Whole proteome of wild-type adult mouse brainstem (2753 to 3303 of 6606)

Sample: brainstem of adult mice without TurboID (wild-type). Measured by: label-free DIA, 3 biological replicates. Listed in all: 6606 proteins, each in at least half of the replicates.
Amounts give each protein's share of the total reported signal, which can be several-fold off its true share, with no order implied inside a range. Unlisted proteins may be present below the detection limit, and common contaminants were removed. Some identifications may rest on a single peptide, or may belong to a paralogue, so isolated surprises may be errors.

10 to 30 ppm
Alanyl-tRNA editing protein Aarsd1 (Aarsd1)
ATP-binding cassette sub-family A member 7 (Abca7)
Bile salt export pump (Abcb11)
ATP-binding cassette sub-family F member 2 (Abcf2)
Broad substrate specificity ATP-binding cassette transporter ABCG2 (Abcg2)
Putative protein-lysine deacylase ABHD14B (Abhd14b)
Acyl-CoA-binding domain-containing protein 6 (Acbd6)
Apoptotic chromatin condensation inducer in the nucleus (Acin1)
Acrosin-binding protein (Acrbp)
Actin maturation protease (Actmap)
Disintegrin and metalloproteinase domain-containing protein 15 (Adam15)
Adenylate cyclase type 9 (Adcy9)
Adhesion G protein-coupled receptor L1 (Adgrl1)
Acireductone dioxygenase (Adi1)
ADP-dependent glucokinase (Adpgk)
Beta-2 adrenergic receptor (Adrb2)
AFG1-like ATPase (Afg1l)
Arf-GAP domain and FG repeat-containing protein 2 (Agfg2)
Aminoacyl tRNA synthase complex-interacting multifunctional protein 2 (Aimp2)
A-kinase anchor protein 5 (Akap5)
RAC-alpha serine/threonine-protein kinase (Akt1)
RAC-gamma serine/threonine-protein kinase (Akt3)
Mitochondrial 10-formyltetrahydrofolate dehydrogenase (Aldh1l2)
AMP deaminase 3 (Ampd3)
Ankyrin repeat and MYND domain-containing protein 2 (Ankmy2)
Ankyrin repeat domain-containing protein 13D (Ankrd13d)
Anoctamin-10 (Ano10)
Acidic leucine-rich nuclear phosphoprotein 32 family member B (Anp32b)
AP-3 complex subunit sigma-2 (Ap3s2)
Adenomatous polyposis coli protein (Apc)
Amyloid beta precursor like protein 1 (Aplp1)
ADP-ribosylation factor GTPase-activating protein 2 (Arfgap2)
Brefeldin A-inhibited guanine nucleotide-exchange protein 2 (Arfgef2)
Brefeldin A-inhibited guanine nucleotide-exchange protein 3 (Arfgef3)
Rho GTPase-activating protein 12 (Arhgap12)
Rho GTPase-activating protein 23 (Arhgap23)
Rho GTPase-activating protein 35 (Arhgap35)
Rho guanine nucleotide exchange factor 10 (Arhgef10)
Armadillo repeat-containing X-linked protein 2 (Armcx2)
Arpin (Arpin)
GPI-linked NAD(P)(+)--arginine ADP-ribosyltransferase 1 (Art1)
Adipocyte-related X-chromosome expressed sequence 1 (Arxes1/Arxes2)
Arsenite methyltransferase (As3mt)
Polycomb group protein ASXL1 (Asxl1)
Arginyl-tRNA--protein transferase 1 (Ate1)
Autophagy-related protein 2 homolog B (Atg2b)
Cysteine protease ATG4B (Atg4b)
Ubiquitin-like modifier-activating enzyme ATG7 (Atg7)
Atlastin-2 (Atl2)
Probable phospholipid-transporting ATPase IIA (Atp9a)
Ataxin-2 (Atxn2)
Aurora kinase A (Aurka)
Late secretory pathway protein AVL9 homolog (Avl9)
Queuosine-tRNA galactosyltransferase (B3gntl1)
BRISC and BRCA1-A complex member 2 (Babam2)
BAG family molecular chaperone regulator 2 (Bag2)
B-cell receptor-associated protein 29 (Bcap29)
BCAS3 microtubule associated cell migration factor (Bcas3)
Breakpoint cluster region protein (Bcr)
Bone morphogenetic protein 3 (Bmp3)
Biorientation of chromosomes in cell division protein 1-like 1 (Bod1l)
BolA-like protein 1 (Bola1)
BolA-like protein 3 (Bola3)
Bisphosphoglycerate mutase (Bpgm)
Lys-63-specific deubiquitinase BRCC36 (Brcc3)
Serine/threonine-protein kinase BRSK1 (Brsk1)
BTB/POZ domain-containing protein 8 (Btbd8)
Mitotic checkpoint protein BUB3 (Bub3)
Phospholipid transfer protein C2CD2L (C2cd2l)
C2 domain-containing protein 5 (C2cd5)
Calcium/calmodulin-dependent protein kinase type IV (Camk4)
Calcium/calmodulin-dependent protein kinase kinase 2 (Camkk2)
Calpain-5 (Capn5)
E3 ubiquitin-protein ligase CBL-B (Cblb)
Cystathionine beta-synthase (Cbs)
Chromobox protein homolog 5 (Cbx5)
Coiled-coil domain-containing protein 127 (Ccdc127)
Coiled-coil domain-containing protein 136 (Ccdc136)
Coiled-coil domain-containing protein 142 (Ccdc142)
Coiled-coil domain-containing protein 93 (Ccdc93)
CD151 antigen (Cd151)
CD59A glycoprotein (Cd59a)
Hsp90 co-chaperone Cdc37-like 1 (Cdc37l1)
Cdc42 effector protein 1 (Cdc42ep1)
Cdc42 effector protein 4 (Cdc42ep4)
Cyclin-dependent kinase 18 (Cdk18)
Cyclin-dependent kinase inhibitor 1B (Cdkn1b)
Choline/ethanolaminephosphotransferase 1 (Cept1)
Cilia- and flagella-associated protein 36 (Cfap36)
Coiled-coil-helix-coiled-coil-helix domain-containing protein 2 (Chchd2)
Chromogranin-A (Chga)
Chitinase domain-containing protein 1 (Chid1)
Choline/ethanolamine kinase (Chkb)
Charged multivesicular body protein 2b (Chmp2b)
Charged multivesicular body protein 3 (Chmp3)
H(+)/Cl(-) exchange transporter 3 (Clcn3)
H(+)/Cl(-) exchange transporter 6 (Clcn6)
Claudin-10 (Cldn10)
Calmin (Clmn)
Connector enhancer of kinase suppressor of ras 2 (Cnksr2)
CCR4-NOT transcription complex subunit 1 (Cnot1)
Cannabinoid receptor 1 (Cnr1)
Contactin-associated protein-like 4 (Cntnap4)
COMM domain-containing protein 5 (Commd5)
Coatomer subunit epsilon (Cope)
Coatomer subunit gamma-1 (Copg1)
COP9 signalosome complex subunit 7b (Cops7b)
Coatomer subunit zeta-1 (Copz1)
Coronin-2A (Coro2a)
Coronin-6 (Coro6)
Heme A synthase COX15 (Cox15)
Palmitoyl thioesterase CPT1C (Cpt1c)
Protein disulfide isomerase Creld1 (Creld1)
Protein disulfide isomerase Creld2 (Creld2)
Quinone oxidoreductase-like protein 1 (Cryzl1)
Casein kinase I isoform alpha (Csnk1a1)
Casein kinase I isoform epsilon (Csnk1e)
Casein kinase I isoform gamma-2 (Csnk1g2)
Cleavage stimulation factor subunit 2 (Cstf2)
Cleavage stimulation factor subunit 2 tau variant (Cstf2t)
Catenin delta-1 (Ctnnd1)
Lysosomal protective protein (Ctsa)
Procathepsin L (Ctsl)
Cathepsin S (Ctss)
CUE domain-containing protein 2 (Cuedc2)
Cullin-4A (Cul4a)
Lanosterol 14-alpha demethylase (Cyp51a1)
CYFIP-related Rac1 interactor A (Cyria)
Cytohesin-1 (Cyth1)
Uncharacterized protein C6orf47 homolog (D17h6s53e)
Disheveled-associated activator of morphogenesis 1 (Daam1)
Disabled homolog 2 (Dab2)
D-amino-acid oxidase (Dao)
Death-associated protein 1 (Dap)
Small ribosomal subunit protein mS29 (Dap3)
Phospholipase DDHD1 (Ddhd1)
Protein DDI1 homolog 2 (Ddi2)
DDRGK domain-containing protein 1 (Ddrgk1)
ATP-dependent RNA helicase DDX19A (Ddx19a)
DENN domain-containing protein 10 (Dennd10)
DENN domain-containing protein 1A (Dennd1a)
Diacylglycerol kinase iota (Dgki)
Diacylglycerol kinase zeta (Dgkz)
Deoxyhypusine synthase (Dhps)
Disks large-associated protein 3 (Dlgap3)
Distal membrane-arm assembly complex protein 1 (Dmac1)
Dystrophin (Dmd)
DnaJ homolog subfamily A member 4 (Dnaja4)
DnaJ homolog subfamily B member 12 (Dnajb12)
DnaJ homolog subfamily C member 8 (Dnajc8)
Dedicator of cytokinesis protein 3 (Dock3)
Dolichol-phosphate mannosyltransferase subunit 1 (Dpm1)
Cytoplasmic dynein 2 heavy chain 1 (Dync2h1)
Double zinc ribbon and ankyrin repeat-containing protein 1 (Dzank1)
Epidermal growth factor receptor (Egfr)
EH domain-containing protein 2 (Ehd2)
Eukaryotic translation initiation factor 2A (Eif2a)
Eukaryotic translation initiation factor 3 subunit H (Eif3h)
Eukaryotic translation initiation factor 3 subunit M (Eif3m)
Eukaryotic translation initiation factor 4E type 3 (Eif4e3)
EARP and GARP complex-interacting protein 1 (Eipr1)
Protein phosphatase 1 regulatory subunit 29 (Elfn2)
Elongator complex protein 1 (Elp1)
Elongator complex protein 3 (Elp3)
Bis(5'-adenosyl)-triphosphatase enpp4 (Enpp4)
Bifunctional epoxide hydrolase 2 (Ephx2)
Epidermal growth factor receptor kinase substrate 8 (Eps8)
ELKS/Rab6-interacting/CAST family member 1 (Erc1)
ERO1-like protein alpha (Ero1a)
Eukaryotic peptide chain release factor subunit 1 (Etf1)
Protein eva-1 homolog A (Eva1a)
Ena/VASP-like protein (Evl)
Exocyst complex component 3 (Exoc3)
Exostosin-like 2 (Extl2)
Ezrin (Ezr)
Tissue factor (F3)
Acyl-CoA (8-3)-desaturase (Fads1)
Protein FAM118A (Fam118a)
Constitutive coactivator of PPAR-gamma-like protein 2 (Fam120c)
Protein FAM131B (Fam131b)
Protein FAM151B (Fam151b)
Soluble lamin-associated protein of 75 kDa (Fam169a)
Protein FAM241B (Fam241b)
F-box/LRR-repeat protein 17 (Fbxl17)
F-box only protein 41 (Fbxo41)
IgG receptor FcRn large subunit p51 (Fcgrt)
Bis(5'-adenosyl)-triphosphatase (Fhit)
Peptidyl-prolyl cis-trans isomerase FKBP1B (Fkbp1b)
Filamin-B (Flnb)
Protein farnesyltransferase/geranylgeranyltransferase type-1 subunit alpha (Fnta)
FAD-dependent oxidoreductase domain-containing protein 1 (Foxred1)
RNA-binding protein FXR2 (Fxr2)
Ras GTPase-activating protein-binding protein 1 (G3bp1)
Gamma-aminobutyric acid type B receptor subunit 1 (Gabbr1)
Gamma-aminobutyric acid type B receptor subunit 2 (Gabbr2)
Gamma-aminobutyric acid receptor subunit beta-3 (Gabrb3)
UDP-glucose 4-epimerase (Gale)
Galactokinase (Galk1)
Growth arrest-specific protein 6 (Gas6)
Lysosomal acid glucosylceramidase (Gba1)
FAD-linked sulfhydryl oxidase ALR (Gfer)
ADP-ribosylation factor-binding protein GGA1 (Gga1)
PDZ domain-containing protein GIPC1 (Gipc1)
Beta-galactosidase (Glb1)
GMP reductase 2 (Gmpr2)
Guanine nucleotide-binding protein G(I)/G(S)/G(O) subunit gamma-4 (Gng4)
Golgin subfamily A member 5 (Golga5)
Protein GOLM2 (Golm2)
Melatonin-related receptor (Gpr50)
G-protein coupled receptor-associated sorting protein 2 (Gprasp2)
Glutamate receptor 1 (Gria1)
Glutathione S-transferase theta-1 (Gstt1)
General transcription factor IIH subunit 3 (Gtf2h3)
GTP-binding protein 1 (Gtpbp1)
Histone H2A type 2-B (H2ac21)
Very-long-chain (3R)-3-hydroxyacyl-CoA dehydratase 2 (Hacd2)
HBS1-like protein (Hbs1l)
Host cell factor 1 (Hcfc1)
Histone deacetylase 2 (Hdac2)
Protein deacetylase HDAC6 (Hdac6)
E3 ubiquitin-protein ligase HECW1 (Hecw1)
Beta-hexosaminidase subunit alpha (Hexa)
Protein HID1 (Hid1)
High mobility group protein B2 (Hmgb2)
Iron-sulfur cluster co-chaperone protein HscB (Hscb)
Heat shock 70 kDa protein 13 (Hspa13)
Heat shock protein beta-8 (Hspb8)
Hsp70-binding protein 1 (Hspbp1)
Hyaluronidase-5 (Hyal5)
Islet cell autoantigen 1 (Ica1)
Islet cell autoantigen 1-like protein (Ica1l)
Interleukin-1 receptor accessory protein (Il1rap)
Scaffold protein ILK (Ilk)
IQ calmodulin-binding motif-containing protein 1 (Iqcb1)
Pre-mRNA-splicing factor ISY1 homolog (Isy1)
Integrin alpha-1 (Itga1)
Intersectin-2 (Itsn2)
Protein jagunal homolog 1 (Jagn1)
Jupiter microtubule associated homolog 1 (Jpt1)
Kazrin (Kazn)
BTB/POZ domain-containing protein KCTD8 (Kctd8)
Kinesin-like protein KIF3A (Kif3a)
Kinesin heavy chain isoform 5A (Kif5a)
Laminin subunit alpha-4 (Lama4)
Ragulator complex protein LAMTOR5 (Lamtor5)
La-related protein 4B (Larp4b)
Protein LBH (Lbh)
LETM1 domain-containing protein 1 (Letmd1)
DNA ligase 1 (Lig1)
LIM and calponin homology domains-containing protein 1 (Limch1)
Lipoma-preferred partner homolog (Lpp)
Volume-regulated anion channel subunit LRRC8A (Lrrc8a)
Protein LSM12 (Lsm12)
U6 snRNA-associated Sm-like protein LSm6 (Lsm6)
Leucine zipper protein 1 (Luzp1)
LYR motif-containing protein 4 (Lyrm4)
Mitogen-activated protein kinase kinase kinase kinase 3 (Map4k3)
Ensconsin (Map7)
Mitogen-activated protein kinase 8 (Mapk8)
E3 ubiquitin-protein ligase MARCHF2 (Marchf2)
MAM domain-containing glycosylphosphatidylinositol anchor protein 2 (Mdga2)
Magnesium-dependent phosphatase 1 (Mdp1)
Multiple epidermal growth factor-like domains protein 10 (Megf10)
Microfibrillar-associated protein 1A (Mfap1a/Mfap1b)
Microfibrillar-associated protein 3-like (Mfap3l)
Monoglyceride lipase (Mgll)
E3 ubiquitin-protein ligase MGRN1 (Mgrn1)
Microsomal glutathione S-transferase 1 (Mgst1)
E3 ubiquitin-protein ligase MIB1 (Mib1)
[F-actin]-monooxygenase MICAL3 (Mical3)
Misshapen-like kinase 1 (Mink1)
MOB kinase activator 2 (Mob2)
Protein MON2 homolog (Mon2)
Multiple PDZ domain protein (Mpdz)
MAGUK p55 subfamily member 3 (Mpp3)
Myosin phosphatase Rho-interacting protein (Mprip)
Large ribosomal subunit protein uL13m (Mrpl13)
Large ribosomal subunit protein mL40 (Mrpl40)
Large ribosomal subunit protein mL50 (Mrpl50)
Small ribosomal subunit protein uS10m (Mrps10)
Small ribosomal subunit protein uS15m (Mrps15)
Small ribosomal subunit protein mS22 (Mrps22)
Small ribosomal subunit protein mS34 (Mrps34)
Protein misato homolog 1 (Msto1)
Metastasis-associated protein MTA2 (Mta2)
Phosphatidylinositol-3-phosphate phosphatase MTMR7 (Mtmr7)
Myotubularin-related protein 9 (Mtmr9)
Serine/threonine-protein kinase mTOR (Mtor)
Protein MTSS 2 (Mtss2)
Diphosphomevalonate decarboxylase (Mvd)
Major vault protein (Mvp)
Myogenesis-regulating glycosidase (Myorg)
N-alpha-acetyltransferase 10 (Naa10)
N-alpha-acetyltransferase 50 (Naa50)
NAC-alpha domain-containing protein 1 (Nacad)
Noncompact myelin-associated protein (Ncmap)
Nicastrin (Ncstn)
Nuclear distribution protein nudE-like 1 (Ndel1)
N-terminal EF-hand calcium-binding protein 2 (Necab2)
Nectin-1 (Nectin1)
E3 ubiquitin-protein ligase NEDD4 (Nedd4)
Neogenin (Neo1)
NF-kappa-B inhibitor alpha (Nfkbia)
Neuroglobin (Ngb)
NHL repeat-containing protein 3 (Nhlrc3)
Deaminated glutathione amidase (Nit1)
Neuroligin-3 (Nlgn3)
Nucleoside diphosphate kinase 3 (Nme3)
Nucleolar protein 56 (Nop56)
Nucleolar protein 58 (Nop58)
RNA-binding protein Nova-2 (Nova2)
Neuropeptides B/W receptor type 1 (Npbwr1)
N-acetylneuraminate lyase (Npl)
Nuclear receptor-binding protein (Nrbp1)
Neurogranin (Nrgn)
Neuritin (Nrn1)
Histone-lysine N-methyltransferase NSD3 (Nsd3)
5'-nucleotidase (Nt5e)
Protein N-terminal glutamine amidohydrolase (Ntaq1)
NudC domain-containing protein 2 (Nudcd2)
Tudor-interacting repair regulator protein (Nudt16l1)
ADP-sugar pyrophosphatase (Nudt5)
Protein numb homolog (Numb)
OCIA domain-containing protein 2 (Ociad2)
Noelin (Olfm1)
Oligophrenin-1 (Ophn1)
5-oxoprolinase (Oplah)
Oxysterol-binding protein-related protein 10 (Osbpl10)
Oxysterol-binding protein-related protein 6 (Osbpl6)
Mitochondrial inner membrane protein OXA1L (Oxa1l)
Serine/threonine-protein kinase OSR1 (Oxsr1)
Putative monooxygenase p33MONOX (P33monox)
Protein kinase C and casein kinase II substrate protein 3 (Pacsin3)
Protein PALS1 (Pals1)
4'-phosphopantetheine phosphatase (Pank4)
Beta-parvin (Parvb)
Pterin-4-alpha-carbinolamine dehydratase 2 (Pcbd2)
PEST proteolytic signal-containing nuclear protein (Pcnp)
PDZ and LIM domain protein 5 (Pdlim5)
Pyridoxal-dependent decarboxylase domain-containing protein 1 (Pdxdc1)
Peroxisomal membrane protein PEX14 (Pex14)
Prefoldin subunit 1 (Pfdn1)
GPI inositol-deacylase (Pgap1)
Phosphoglycerate kinase 2 (Pgk2)
Phosphatase and actin regulator 1 (Phactr1)
Phosphorylase b kinase regulatory subunit beta (Phkb)
Phosphoethanolamine/phosphocholine phosphatase (Phospho1)
PRKCA-binding protein (Pick1)
Phosphatidylinositol 3-kinase catalytic subunit type 3 (Pik3c3)
Peptidyl-prolyl cis-trans isomerase NIMA-interacting 4 (Pin4)
Plakophilin-4 (Pkp4)
Putative phospholipase B-like 2 (Plbd2)
Phospholipid phosphatase 1 (Plpp1)
Phospholipid phosphatase-related protein type 4 (Plppr4)
Plexin-A1 (Plxna1)
Polyamine-modulated factor 1-binding protein 1 (Pmfbp1)
Phosphomannomutase 2 (Pmm2)
Mitochondrial-processing peptidase subunit alpha (Pmpca)
Calcium-independent phospholipase A2-gamma (Pnpla8)
Protein O-glucosyltransferase 1 (Poglut1)
Polymerase delta-interacting protein 2 (Poldip2)
Protein-serine O-palmitoleoyltransferase porcupine (Porcn)
Amidophosphoribosyltransferase (Ppat)
Peptidyl-prolyl cis-trans isomerase-like 3 (Ppil3)
Protein phosphatase 1 regulatory subunit 12A (Ppp1r12a)
Protein phosphatase 1 regulatory subunit 3F (Ppp1r3f)
Nuclear inhibitor of protein phosphatase 1 (Ppp1r8)
Serine/threonine-protein phosphatase 2A 56 kDa regulatory subunit alpha isoform (Ppp2r5a)
Serine/threonine-protein phosphatase 4 regulatory subunit 3B (Ppp4r3b)
Serine/threonine-protein phosphatase 6 regulatory subunit 1 (Ppp6r1)
Serine/threonine-protein phosphatase 6 regulatory subunit 3 (Ppp6r3)
Protein phosphatase PTC7 homolog (Pptc7)
cAMP-dependent protein kinase type I-beta regulatory subunit (Prkar1b)
Protein kinase C iota type (Prkci)
U4/U6 small nuclear ribonucleoprotein Prp31 (Prpf31)
Pre-mRNA-processing-splicing factor 8 (Prpf8)
Protein prune homolog 2 (Prune2)
Small ribosomal subunit protein mS39 (Ptcd3)
Prostaglandin D2 receptor 2 (Ptgdr2)
Focal adhesion kinase 1 (Ptk2)
Phosphatidylglycerophosphatase and protein-tyrosine phosphatase 1 (Ptpmt1)
Tyrosine-protein phosphatase non-receptor type 9 (Ptpn9)
Receptor-type tyrosine-protein phosphatase-like N (Ptprn)
Pumilio homolog 1 (Pum1)
Partner of Y14 and mago (Pym1)
Ras-related protein Rab-12 (Rab12)
Ras-related C3 botulinum toxin substrate 3 (Rac3)
Ran-binding protein 3 (Ranbp3)
Ras-related protein Rap-2c (Rap2c)
Histone-binding protein RBBP4 (Rbbp4)
RanBP-type and C3HC4-type zinc finger-containing protein 1 (Rbck1)
RNA binding protein fox-1 homolog 2 (Rbfox2)
Splicing factor 45 (Rbm17)
Protein RCC2 (Rcc2)
Retinol dehydrogenase 11 (Rdh11)
Retinol dehydrogenase 13 (Rdh13)
Retinol dehydrogenase 14 (Rdh14)
Receptor expression-enhancing protein 3 (Reep3)
Transcription factor p65 (Rela)
RalBP1-associated Eps domain-containing protein 2 (Reps2)
Rhomboid-related protein 1 (Rhbdl1)
Regulator of MON1-CCZ1 complex (Rmc1)
Required for meiotic nuclear division protein 1 homolog (Rmnd1)
Small ribosomal subunit protein uS14 (Rps29)
Ribosomal protein S6 kinase alpha-2 (Rps6ka2)
Ras-related GTP-binding protein B (Rragb)
RNA 3'-terminal phosphate cyclase (RtcA)
RUN domain-containing protein 3A (Rundc3a)
RWD domain-containing protein 2A (Rwdd2a)
Histone deacetylase complex subunit SAP18 (Sap18)
Protein SCAI (Scai)
Secretory carrier-associated membrane protein 4 (Scamp4)
Secretogranin-3 (Scg3)
Secernin-2 (Scrn2)
SCY1-like protein 2 (Scyl2)
Syntenin-1 (Sdcbp)
Translocation protein SEC62 (Sec62)
Translocation protein SEC63 homolog (Sec63)
Ethanolaminephosphotransferase 1 (Selenoi)
Thioredoxin reductase-like selenoprotein T (Selenot)
Semaphorin-4A (Sema4a)
Leukocyte elastase inhibitor B (Serpinb1b)
Splicing factor 3B subunit 1 (Sf3b1)
Splicing factor 3B subunit 6 (Sf3b6)
Endophilin-A2 (Sh3gl1)
Endophilin-A3 (Sh3gl3)
SH3 domain-containing kinase-binding protein 1 (Sh3kbp1)
SH3 and multiple ankyrin repeat domains protein 1 (Shank1)
Protein shisa-9 (Shisa9)
Solute carrier family 12 member 6 (Slc12a6)
Solute carrier family 23 member 2 (Slc23a2)
Peroxisomal membrane protein PMP34 (Slc25a17)
Solute carrier family 25 member 33 (Slc25a33)
Mitochondrial nicotinamide adenine dinucleotide transporter SLC25A51 (Slc25a51)
Equilibrative nucleoside transporter 2 (Slc29a2)
Zinc transporter ZIP6 (Slc39a6)
Anion exchange protein 3 (Slc4a3)
Electroneutral sodium bicarbonate exchanger 1 (Slc4a8)
Cationic amino acid transporter 2 (Slc7a2)
Sodium/hydrogen exchanger 7 (Slc9a7)
SWI/SNF complex subunit SMARCC2 (Smarcc2)
Structural maintenance of chromosomes protein 3 (Smc3)
Small integral membrane protein 1 (Smim1)
Small integral membrane protein 8 (Smim8)
Sphingomyelin phosphodiesterase (Smpd1)
E3 ubiquitin-protein ligase SMURF1 (Smurf1)
Synaptosomal-associated protein 23 (Snap23)
U1 small nuclear ribonucleoprotein A (Snrpa)
Small nuclear ribonucleoprotein F (Snrpf)
Sorting nexin-4 (Snx4)
Sorting nexin-9 (Snx9)
Spartin (Spart)
Testican-2 (Spock2)
Spondin-1 (Spon1)
SPRY domain-containing protein 4 (Spryd4)
Sequestosome-1 (Sqstm1)
SLIT-ROBO Rho GTPase-activating protein 2 (Srgap2)
Signal recognition particle 14 kDa protein (Srp14)
SRSF protein kinase 2 (Srpk2)
Serine/arginine-rich splicing factor 6 (Srsf6)
Signal transducing adapter molecule 2 (Stam2)
Signal-transducing adaptor protein 2 (Stap2)
Serine/threonine-protein kinase 38-like (Stk38l)
Dolichyl-diphosphooligosaccharide--protein glycosyltransferase subunit STT3B (Stt3b)
Surfeit locus protein 1 (Surf1)
Surfeit locus protein 4 (Surf4)
Synaptotagmin-11 (Syt11)
Translational activator of cytochrome c oxidase 1 (Taco1)
Transport and Golgi organization 2 homolog (Tango2)
Deoxyribonuclease TATDN1 (Tatdn1)
TBC1 domain family member 13 (Tbc1d13)
TBC1 domain family member 5 (Tbc1d5)
Tubulin-specific chaperone C (Tbcc)
Tubulin-specific chaperone D (Tbcd)
TATA box-binding protein-like 1 (Tbpl1)
T-complex protein 11-like protein 1 (Tcp11l1)
Tudor and KH domain-containing protein (Tdrkh)
Tectonin beta-propeller repeat-containing protein 1 (Tecpr1)
Calcineurin B homologous protein 3 (Tesc)
Protein-glutamine gamma-glutamyltransferase 2 (Tgm2)
Nucleolysin TIAR (Tial1)
Mitochondrial import inner membrane translocase subunit Tim17-B (Timm17b)
Mitochondrial import inner membrane translocase subunit Tim23 (Timm23)
Mitochondrial import inner membrane translocase subunit Tim29 (Timm29)
Mitochondrial import inner membrane translocase subunit Tim8 A (Timm8a1)
Ceramide synthase (Tlcd3b)
Transmembrane 9 superfamily member 4 (Tm9sf4)
Protein kish-A (Tmem167a)
Transmembrane protein 205 (Tmem205)
Transmembrane protein 50B (Tmem50b)
Mechanosensitive cation channel TMEM63B (Tmem63b)
Transmembrane protease serine 11B-like protein (Tmprss11b)
Traf2 and NCK-interacting protein kinase (Tnik)
TP53-binding protein 1 (Tp53bp1)
Tumor protein D53 (Tpd52l1)
Trafficking protein particle complex subunit 1 (Trappc1)
Trafficking protein particle complex subunit 5 (Trappc5)
Trafficking protein particle complex subunit 6B (Trappc6b)
Thyrotropin-releasing hormone-degrading ectoenzyme (Trhde)
Tripartite motif-containing protein 46 (Trim46)
E3 ubiquitin-protein ligase TRIM9 (Trim9)
Triple QxxK/R motif-containing protein (Triqk)
Testis-specific gene A8 protein (Tsga8)
Testis-specific Y-encoded-like protein 4 (Tspyl4)
Tetratricopeptide repeat protein 1 (Ttc1)
Tetratricopeptide repeat protein 39C (Ttc39c)
Tetratricopeptide repeat protein 9A (Ttc9)
S-adenosyl-L-methionine-dependent tRNA 4-demethylwyosine synthase TYW1 (Tyw1)
Splicing factor U2AF 35 kDa subunit (U2af1)
UDP-N-acetylhexosamine pyrophosphorylase-like protein 1 (Uap1l1)
Ubiquitin-associated protein 2-like (Ubap2l)
Ubiquitin-conjugating enzyme E2 Z (Ube2z)
Ubiquitin-protein ligase E3C (Ube3c)
Ubiquilin-4 (Ubqln4)
E3 ubiquitin-protein ligase UBR1 (Ubr1)
E3 ubiquitin-protein ligase UBR3 (Ubr3)
E3 UFM1-protein ligase 1 (Ufl1)
Protein unc-13 homolog A (Unc13a)
Ubiquinol-cytochrome c reductase complex assembly factor 2 (Uqcc2)
Ubiquitin-related modifier 1 (Urm1)
Ubiquitin carboxyl-terminal hydrolase 17-like protein E (Usp17le)
Ubiquitin carboxyl-terminal hydrolase 32 (Usp32)
Ubiquitin carboxyl-terminal hydrolase 8 (Usp8)
Vesicle-associated membrane protein 7 (Vamp7)
Neurosecretory protein VGF (Vgf)
Vitamin K epoxide reductase complex subunit 1-like protein 1 (Vkorc1l1)
Vacuolar protein-sorting-associated protein 25 (Vps25)
Vacuolar protein sorting-associated protein 33B (Vps33b)
Vam6/Vps39-like protein (Vps39)
Vacuolar protein sorting-associated protein 4B (Vps4b)
Syndetin (Vps50)
Vacuolar protein sorting-associated protein 53 homolog (Vps53)
Vesicle transport through interaction with t-SNAREs homolog 1B (Vti1b)
von Willebrand factor A domain-containing protein 1 (Vwa1)
Actin-binding protein WASF2 (Wasf2)
WASH complex subunit 2 (Washc2)
Actin nucleation-promoting factor WASL (Wasl)
WD repeat-containing protein 13 (Wdr13)
WD repeat-containing protein 44 (Wdr44)
WD repeat-containing protein 54 (Wdr54)
WD repeat-containing protein 82 (Wdr82)
Serine/threonine-protein kinase WNK1 (Wnk1)
Serine/threonine-protein kinase WNK2 (Wnk2)
E3 ubiquitin-protein ligase XIAP (Xiap)
Xaa-Pro aminopeptidase 3 (Xpnpep3)
Xpr1
YTH domain-containing family protein 3 (Ythdf3)
Protein archease (Zbtb8os)
Cytoplasmic 60S subunit biogenesis factor ZNF622 (Znf622)
Centromere/kinetochore protein zw10 homolog (Zw10)
Outer kinetochore KNL1 complex subunit ZWINT (Zwint)